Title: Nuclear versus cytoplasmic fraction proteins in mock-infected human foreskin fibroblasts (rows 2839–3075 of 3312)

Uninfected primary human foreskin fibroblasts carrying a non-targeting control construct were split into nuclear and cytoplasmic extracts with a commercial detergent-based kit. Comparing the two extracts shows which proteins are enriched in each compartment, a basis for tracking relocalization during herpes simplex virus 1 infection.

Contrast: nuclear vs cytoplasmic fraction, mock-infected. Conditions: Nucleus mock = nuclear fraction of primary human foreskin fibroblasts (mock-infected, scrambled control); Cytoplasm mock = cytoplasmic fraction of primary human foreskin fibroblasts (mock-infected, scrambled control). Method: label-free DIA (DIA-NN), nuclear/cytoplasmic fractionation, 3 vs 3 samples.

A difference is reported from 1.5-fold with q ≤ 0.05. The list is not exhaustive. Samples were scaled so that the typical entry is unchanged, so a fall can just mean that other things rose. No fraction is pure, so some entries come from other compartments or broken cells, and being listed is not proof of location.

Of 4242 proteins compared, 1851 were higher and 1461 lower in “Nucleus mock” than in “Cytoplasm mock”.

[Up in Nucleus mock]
Elongin-A (ELOA): 2.1-fold, 3/3 agree; Transcription factor MafF (MAFF): 2.1-fold, 3/3 agree; Dedicator of cytokinesis protein 7 (DOCK7): 2.1-fold, 3/3 agree; GATOR2 complex protein WDR59 (WDR59): 2-fold, 3/3 agree; Fibroblast growth factor receptor 1 (FGFR1): 2-fold, 2/2 agree; Putative divalent cation/proton antiporter TMEM165 (TMEM165): 2-fold, 3/3 agree; Very-long-chain (3R)-3-hydroxyacyl-CoA dehydratase 3 (HACD3): 2-fold, 3/3 agree; Deoxynucleotidyltransferase terminal-interacting protein 1 (DNTTIP1): 2-fold, 3/3 agree; Ras GTPase-activating protein 3 (RASA3): 2-fold, 3/3 agree; Double-stranded RNA-binding protein Staufen homolog 2 (STAU2): 2-fold, 3/3 agree; 26S proteasome non-ATPase regulatory subunit 7 (PSMD7): 2-fold, 3/3 agree; Sodium-coupled neutral amino acid symporter 2 (SLC38A2): 2-fold, 3/3 agree; Nucleolysin TIAR (TIAL1): 2-fold, 3/3 agree; Disintegrin and metalloproteinase domain-containing protein 12 (ADAM12): 2-fold, 3/3 agree; Lactadherin (MFGE8): 2-fold, 3/3 agree; Frizzled-7 (FZD7): 2-fold, 3/3 agree; Intracellular hyaluronan-binding protein 4 (HABP4): 2-fold, 2/2 agree; Essential MCU regulator, mitochondrial (SMDT1): 2-fold, 3/3 agree; SID1 transmembrane family member 2 (SIDT2): 2-fold, 3/3 agree.
Adenylate cyclase type 3 (ADCY3): 2-fold, 3/3 agree; Collagen alpha-1(XVI) chain (COL16A1): 2-fold, 3/3 agree; Lon protease homolog 2, peroxisomal (LONP2): 2-fold, 3/3 agree; Proteasome subunit beta type-4 (PSMB4): 2-fold, 3/3 agree; Zinc finger protein 787 (ZNF787): 2-fold, 2/2 agree; RNA demethylase ALKBH5 (ALKBH5): 2-fold, 3/3 agree; Prohibitin 1 (PHB1): 2-fold, 3/3 agree; RNA-binding motif, single-stranded-interacting protein 2 (RBMS2): 2-fold, 3/3 agree; Coiled-coil domain-containing protein 9B (CCDC9B): 2-fold, 2/2 agree; Ubiquitin-like protein 5 (UBL5): 2-fold, 3/3 agree; Protein arginine N-methyltransferase 1 (PRMT1): 2-fold, 3/3 agree; Vesicle-trafficking protein SEC22a (SEC22A): 2-fold, 3/3 agree; Calcium-activated potassium channel subunit alpha-1 (KCNMA1): 2-fold, 3/3 agree; Inositol 1,4,5-trisphosphate-gated calcium channel ITPR3 (ITPR3): 2-fold, 3/3 agree; Guanine nucleotide-binding protein subunit alpha-12 (GNA12): 2-fold, 3/3 agree; Cleavage and polyadenylation specificity factor subunit 5 (NUDT21): 2-fold, 3/3 agree; Ubiquitin carboxyl-terminal hydrolase 7 (USP7): 1.9-fold, 3/3 agree; Mitotic deacetylase-associated SANT domain protein (MIDEAS): 1.9-fold, 3/3 agree; Very-long-chain enoyl-CoA reductase (TECR): 1.9-fold, 3/3 agree.
Fibrillin-1 (FBN1): 1.9-fold, 3/3 agree; Required for meiotic nuclear division protein 1 homolog (RMND1): 1.9-fold, 3/3 agree; DNA-directed RNA polymerase, mitochondrial (POLRMT): 1.9-fold, 3/3 agree; OCIA domain-containing protein 1 (OCIAD1): 1.9-fold, 3/3 agree; Mortality factor 4-like protein 1 (MORF4L1): 1.9-fold, 3/3 agree; Aurora kinase A (AURKA): 1.9-fold, 3/3 agree; Phosphatidylserine synthase 1 (PTDSS1): 1.9-fold, 3/3 agree; Nicotinamide/nicotinic acid mononucleotide adenylyltransferase 1 (NMNAT1): 1.9-fold, 3/3 agree; RNA-binding motif, single-stranded-interacting protein 1 (RBMS1): 1.9-fold, 3/3 agree; Exostosin-1 (EXT1): 1.9-fold, 3/3 agree; Periplakin (PPL): 1.9-fold, 3/3 agree; Inactive tyrosine-protein kinase PEAK1 (PEAK1): 1.9-fold, 3/3 agree; RNA N(6)-adenosine-methyltransferase METTL16 (METTL16): 1.9-fold, 3/3 agree; Glutaminyl-peptide cyclotransferase-like protein (QPCTL): 1.9-fold, 3/3 agree; Ubiquitin carboxyl-terminal hydrolase 36 (USP36): 1.9-fold, 3/3 agree; Protein FRG1 (FRG1): 1.9-fold, 3/3 agree; Ubiquitin carboxyl-terminal hydrolase isozyme L5 (UCHL5): 1.9-fold, 3/3 agree; Prohibitin-2 (PHB2): 1.9-fold, 3/3 agree; Lysine-specific histone demethylase 2 (KDM1B): 1.9-fold, 3/3 agree.
Proteasome subunit alpha type-4 (PSMA4): 1.9-fold, 3/3 agree; Aldehyde dehydrogenase family 3 member B1 (ALDH3B1): 1.9-fold, 3/3 agree; Disco-interacting protein 2 homolog A (DIP2A/DIP2C): 1.9-fold, 3/3 agree; Endoplasmic reticulum mannosyl-oligosaccharide 1,2-alpha-mannosidase (MAN1B1): 1.9-fold, 3/3 agree; Peptidyl-prolyl cis-trans isomerase FKBP8 (FKBP8): 1.9-fold, 3/3 agree; Mitochondrial import receptor subunit TOM7 homolog (TOMM7): 1.9-fold, 3/3 agree; Chromodomain-helicase-DNA-binding protein 8 (CHD8): 1.9-fold, 3/3 agree; Prostaglandin E synthase (PTGES): 1.9-fold, 3/3 agree; Amphoterin-induced protein 2 (AMIGO2): 1.9-fold, 2/2 agree; E3 ubiquitin-protein ligase BRE1A (RNF20): 1.9-fold, 3/3 agree; Nuclear speckle splicing regulatory protein 1 (NSRP1): 1.9-fold, 3/3 agree; Monocarboxylate transporter 4 (SLC16A3): 1.9-fold, 3/3 agree; Zinc finger protein-like 1 (ZFPL1): 1.9-fold, 3/3 agree; T-cell immunomodulatory protein (ITFG1): 1.8-fold, 3/3 agree; Calcineurin B homologous protein 1 (CHP1): 1.8-fold, 3/3 agree; CD109 antigen (CD109): 1.8-fold, 3/3 agree; Dystrobrevin beta (DTNB/DTNA): 1.8-fold, 3/3 agree; Far upstream element-binding protein 2 (KHSRP): 1.8-fold, 3/3 agree; Nuclease EXOG, mitochondrial (EXOG): 1.8-fold, 3/3 agree.
Gem-associated protein 4 (GEMIN4): 1.8-fold, 3/3 agree; Lipid droplet-regulating VLDL assembly factor AUP1 (AUP1): 1.8-fold, 3/3 agree; Protein O-linked-mannose beta-1,2-N-acetylglucosaminyltransferase 1 (POMGNT1): 1.8-fold, 3/3 agree; Neuroblast differentiation-associated protein AHNAK (AHNAK): 1.8-fold, 3/3 agree; Lysosomal protective protein (CTSA): 1.8-fold, 3/3 agree; Mediator of DNA damage checkpoint protein 1 (MDC1): 1.8-fold, 3/3 agree; Zinc finger and BTB domain-containing protein 7A (ZBTB7A): 1.8-fold, 3/3 agree; Transmembrane protein 245 (TMEM245): 1.8-fold, 3/3 agree; ATPase MORC2 (MORC2): 1.8-fold, 3/3 agree; E3 ubiquitin-protein ligase TRIM38 (TRIM38): 1.8-fold, 3/3 agree; Ensconsin (MAP7): 1.8-fold, 3/3 agree; CD2 antigen cytoplasmic tail-binding protein 2 (CD2BP2): 1.8-fold, 3/3 agree; Mitochondrial fission regulator 1-like (MTFR1L): 1.8-fold, 3/3 agree; Epsin-1 (EPN1): 1.8-fold, 3/3 agree; Proteasome subunit alpha type-6 (PSMA6): 1.8-fold, 3/3 agree; Casein kinase I isoform epsilon (CSNK1E): 1.8-fold, 3/3 agree; Protein PRRC2B (PRRC2B): 1.8-fold, 3/3 agree; Presenilin-1 (PSEN1/PSEN2): 1.8-fold, 3/3 agree; Formin-like protein 3 (FMNL3): 1.8-fold, 3/3 agree.
Band 4.1-like protein 3 (EPB41L3): 1.8-fold, 3/3 agree; Proteasome subunit alpha type-5 (PSMA5): 1.8-fold, 3/3 agree; Cell migration-inducing and hyaluronan-binding protein (CEMIP): 1.8-fold, 3/3 agree; Zinc finger CCCH domain-containing protein 4 (ZC3H4): 1.8-fold, 3/3 agree; Acylglycerol kinase, mitochondrial (AGK): 1.8-fold, 3/3 agree; Membrane-bound acylglycerophosphatidylinositol O-acyltransferase MBOAT7 (MBOAT7): 1.8-fold, 3/3 agree; Bcl-2 homologous antagonist/killer (BAK1): 1.8-fold, 3/3 agree; Cyclin-dependent kinase 2-associated protein 1 (CDK2AP1): 1.8-fold, 3/3 agree; Golgi-associated plant pathogenesis-related protein 1 (GLIPR2): 1.8-fold, 3/3 agree; Dol-P-Man:Man(5)GlcNAc(2)-PP-Dol alpha-1,3-mannosyltransferase (ALG3): 1.8-fold, 3/3 agree; Periostin (POSTN): 1.8-fold, 3/3 agree; C2 domain-containing protein 2 (C2CD2): 1.8-fold, 3/3 agree; DnaJ homolog subfamily C member 16 (DNAJC16): 1.8-fold, 3/3 agree; Protein C-mannosyl-transferase DPY19L1 (DPY19L1): 1.8-fold, 3/3 agree; Constitutive coactivator of peroxisome proliferator-activated receptor gamma (FAM120B): 1.7-fold, 3/3 agree; DET1- and DDB1-associated protein 1 (DDA1): 1.7-fold, 3/3 agree; Casein kinase II subunit alpha (CSNK2A1): 1.7-fold, 3/3 agree; Transmembrane emp24 domain-containing protein 2 (TMED2): 1.7-fold, 3/3 agree; Osteopetrosis-associated transmembrane protein 1 (OSTM1): 1.7-fold, 3/3 agree.
Ras-related protein Rap-2b (RAP2B): 1.7-fold, 3/3 agree; Tetranectin (CLEC3B): 1.7-fold, 2/2 agree; Mitochondrial import inner membrane translocase subunit Tim21 (TIMM21): 1.7-fold, 3/3 agree; DnaJ homolog subfamily C member 13 (DNAJC13): 1.7-fold, 3/3 agree.

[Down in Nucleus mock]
Protein transport protein Sec61 subunit beta (SEC61B): 2-fold, 3/3 agree; Toll-interacting protein (TOLLIP): 2-fold, 3/3 agree; Stromal interaction molecule 1 (STIM1): 2-fold, 3/3 agree; Schlafen family member 5 (SLFN5): 2-fold, 3/3 agree; Trafficking protein particle complex subunit 8 (TRAPPC8): 2-fold, 3/3 agree; Cytochrome c1, heme protein, mitochondrial (CYC1): 2-fold, 3/3 agree; Ras-related protein Rab-13 (RAB13): 2-fold, 3/3 agree; Eukaryotic translation initiation factor 3 subunit C (EIF3C): 2-fold, 3/3 agree; Fibroblast growth factor 1 (FGF1): 2-fold, 2/2 agree; Cartilage-associated protein (CRTAP): 2-fold, 3/3 agree; Amyloid-beta precursor protein (APP): 2-fold, 3/3 agree; Large ribosomal subunit protein mL45 (MRPL45): 2-fold, 2/2 agree; 5'-3' exoribonuclease 1 (XRN1): 2-fold, 2/2 agree; Squalene synthase (FDFT1): 2-fold, 3/3 agree; Large proline-rich protein BAG6 (BAG6): 2-fold, 3/3 agree; Cytochrome c oxidase subunit 7A2, mitochondrial (COX7A2): 2-fold, 3/3 agree; COP9 signalosome complex subunit 8 (COPS8): 2-fold, 3/3 agree; Formin-2 (FMN2): 2-fold, 3/3 agree; Smoothelin (SMTN): 2-fold, 3/3 agree; Rho-related GTP-binding protein RhoC (RHOC/RHOA): 2-fold, 3/3 agree; Protein NEDD1 (NEDD1): 2-fold, 3/3 agree; COP9 signalosome complex subunit 4 (COPS4): 2-fold, 3/3 agree.
Eukaryotic translation initiation factor 2 subunit 1 (EIF2S1): 2-fold, 3/3 agree; TATA-binding protein-associated factor 2N (TAF15): 2-fold, 2/2 agree; Cullin-2 (CUL2): 2-fold, 3/3 agree; High mobility group protein B3 (HMGB3): 2-fold, 2/2 agree; Complex I assembly factor ACAD9, mitochondrial (ACAD9): 2-fold, 3/3 agree; Cytochrome b-c1 complex subunit 9 (UQCR10): 2-fold, 3/3 agree; Sorting nexin-9 (SNX9): 2-fold, 3/3 agree; Mitotic checkpoint protein BUB3 (BUB3): 2-fold, 3/3 agree; Signal recognition particle receptor subunit alpha (SRPRA): 2-fold, 3/3 agree; Vam6/Vps39-like protein (VPS39): 2-fold, 3/3 agree; Liprin-beta-1 (PPFIBP1): 2-fold, 3/3 agree; E3 ubiquitin-protein ligase RNF123 (RNF123): 2-fold, 3/3 agree; G-protein-signaling modulator 1 (GPSM1): 1.9-fold, 3/3 agree; Caldesmon (CALD1): 1.9-fold, 3/3 agree; Vacuolar protein sorting-associated protein 18 homolog (VPS18): 1.9-fold, 3/3 agree; Thrombospondin-2 (THBS2): 1.9-fold, 3/3 agree; E3 ubiquitin-protein ligase NEDD4 (NEDD4): 1.9-fold, 3/3 agree; Neuroplastin (NPTN): 1.9-fold, 3/3 agree; Nucleoside diphosphate kinase homolog 7 (NME7): 1.9-fold, 2/2 agree; La-related protein 4 (LARP4): 1.9-fold, 3/3 agree; Aldehyde dehydrogenase family 3 member A2 (ALDH3A2): 1.9-fold, 3/3 agree; Kinesin-like protein KIF2A (KIF2A): 1.9-fold, 3/3 agree.
IST1 homolog (IST1): 1.9-fold, 3/3 agree; Large ribosomal subunit protein uL2m (MRPL2): 1.9-fold, 3/3 agree; ADP-ribosylation factor 6 (ARF6): 1.9-fold, 3/3 agree; Abl interactor 1 (ABI1): 1.9-fold, 3/3 agree; Kinesin-like protein KIF1C (KIF1C): 1.9-fold, 3/3 agree; 72 kDa type IV collagenase (MMP2): 1.9-fold, 3/3 agree; Gamma-aminobutyric acid receptor-associated protein-like 2 (GABARAPL2): 1.9-fold, 3/3 agree; Ataxin-2-like protein (ATXN2L): 1.9-fold, 3/3 agree; Charged multivesicular body protein 5 (CHMP5): 1.9-fold, 2/2 agree; Collagen alpha-1(XXII) chain (COL22A1): 1.9-fold, 3/3 agree; Ubiquitin carboxyl-terminal hydrolase 11 (USP11): 1.9-fold, 2/2 agree; Large ribosomal subunit protein uL15m (MRPL15): 1.9-fold, 3/3 agree; Choline transporter-like protein 2 (SLC44A2): 1.9-fold, 3/3 agree; tRNA (adenine(58)-N(1))-methyltransferase non-catalytic subunit TRM6 (TRMT6): 1.9-fold, 3/3 agree; Signal recognition particle subunit SRP54 (SRP54): 1.9-fold, 3/3 agree; Galectin-3 (LGALS3): 1.9-fold, 3/3 agree; StAR-related lipid transfer protein 3 (STARD3): 1.9-fold, 3/3 agree; RecQ-like DNA helicase BLM (BLM): 1.9-fold, 3/3 agree; Eukaryotic translation initiation factor 5B (EIF5B): 1.9-fold, 3/3 agree; Plexin-B2 (PLXNB2): 1.9-fold, 3/3 agree; Proline-rich AKT1 substrate 1 (AKT1S1): 1.9-fold, 3/3 agree; B-cell receptor-associated protein 31 (BCAP31): 1.9-fold, 3/3 agree.
Insulin-like growth factor-binding protein 3 (IGFBP3): 1.9-fold, 3/3 agree; N-terminal kinase-like protein (SCYL1): 1.9-fold, 3/3 agree; Golgi-specific brefeldin A-resistance guanine nucleotide exchange factor 1 (GBF1): 1.9-fold, 3/3 agree; Large ribosomal subunit protein eL42 (RPL36A/RPL36AL): 1.9-fold, 3/3 agree; Long-chain fatty acid transport protein 4 (SLC27A4): 1.9-fold, 3/3 agree; CCR4-NOT transcription complex subunit 3 (CNOT3): 1.9-fold, 2/2 agree; NPC intracellular cholesterol transporter 1 (NPC1): 1.9-fold, 3/3 agree; Nuclear factor NF-kappa-B p105 subunit (NFKB1): 1.9-fold, 3/3 agree; Mitochondrial adenyl nucleotide antiporter SLC25A24 (SLC25A24): 1.9-fold, 3/3 agree; Large ribosomal subunit protein bL12m (MRPL12): 1.9-fold, 3/3 agree; Ankyrin repeat domain-containing protein 13A (ANKRD13A): 1.9-fold, 3/3 agree; Rho GTPase-activating protein 5 (ARHGAP5): 1.8-fold, 3/3 agree; Protein-glutamine gamma-glutamyltransferase 2 (TGM2): 1.8-fold, 3/3 agree; Small ribosomal subunit protein uS3 (RPS3): 1.8-fold, 3/3 agree; Cytoplasmic FMR1-interacting protein 2 (CYFIP2): 1.8-fold, 3/3 agree; Large ribosomal subunit protein uL29m (MRPL47): 1.8-fold, 3/3 agree; Plasma membrane calcium-transporting ATPase 4 (ATP2B4): 1.8-fold, 3/3 agree; Dynamin-1 (DNM1): 1.8-fold, 3/3 agree; Protein bicaudal D homolog 2 (BICD2): 1.8-fold, 3/3 agree; Ubiquilin-4 (UBQLN4): 1.8-fold, 3/3 agree; Katanin p80 WD40 repeat-containing subunit B1 (KATNB1): 1.8-fold, 2/2 agree; Mitochondrial outer membrane protein SLC25A46 (SLC25A46): 1.8-fold, 2/2 agree.
COP9 signalosome complex subunit 5 (COPS5): 1.8-fold, 3/3 agree; Small ribosomal subunit protein bS16m (MRPS16): 1.8-fold, 3/3 agree; Large ribosomal subunit protein uL22m (MRPL22): 1.8-fold, 2/2 agree; STARD3 N-terminal-like protein (STARD3NL): 1.8-fold, 3/3 agree; Serine/threonine-protein phosphatase 2A catalytic subunit beta isoform (PPP2CB/PPP2CA): 1.8-fold, 3/3 agree; Trifunctional enzyme subunit alpha, mitochondrial (HADHA): 1.8-fold, 3/3 agree; Acyl-CoA dehydrogenase family member 11 (ACAD11): 1.8-fold, 3/3 agree; Heme oxygenase 1 (HMOX1): 1.8-fold, 3/3 agree; Syntaxin-binding protein 3 (STXBP3): 1.8-fold, 3/3 agree; TBC1 domain family member 17 (TBC1D17): 1.8-fold, 2/2 agree; Serine/threonine-protein phosphatase 2A 65 kDa regulatory subunit A alpha isoform (PPP2R1A): 1.8-fold, 3/3 agree; Misshapen-like kinase 1 (MINK1): 1.8-fold, 3/3 agree; Coiled-coil domain-containing protein 50 (CCDC50): 1.8-fold, 3/3 agree; Ras-related GTP-binding protein B (RRAGB/RRAGA): 1.8-fold, 3/3 agree; Thioredoxin-related transmembrane protein 2 (TMX2): 1.8-fold, 3/3 agree; Cytochrome b-c1 complex subunit Rieske, mitochondrial (UQCRFS1): 1.8-fold, 3/3 agree; GTPase HRas (HRAS): 1.8-fold, 3/3 agree; Dynamin-2 (DNM2): 1.8-fold, 3/3 agree; Small ribosomal subunit protein eS19 (RPS19): 1.8-fold, 3/3 agree; Cytoskeleton-associated protein 5 (CKAP5): 1.8-fold, 3/3 agree; Afadin (AFDN): 1.8-fold, 2/2 agree; Small ribosomal subunit protein eS28 (RPS28): 1.8-fold, 3/3 agree.
Vacuolar protein sorting-associated protein 28 homolog (VPS28): 1.8-fold, 3/3 agree; Golgi-resident adenosine 3',5'-bisphosphate 3'-phosphatase (BPNT2): 1.8-fold, 2/2 agree; Small ribosomal subunit protein mS39 (PTCD3): 1.8-fold, 2/2 agree; Amino acid transporter heavy chain SLC3A2 (SLC3A2): 1.8-fold, 3/3 agree; Dolichyl pyrophosphate Man9GlcNAc2 alpha-1,3-glucosyltransferase (ALG6): 1.8-fold, 2/2 agree; ADP/ATP translocase 2 (SLC25A5): 1.8-fold, 3/3 agree; RNA-binding protein NOB1 (NOB1): 1.8-fold, 2/2 agree; Transmembrane glycoprotein NMB (GPNMB): 1.8-fold, 3/3 agree; Glia-derived nexin (SERPINE2): 1.8-fold, 3/3 agree.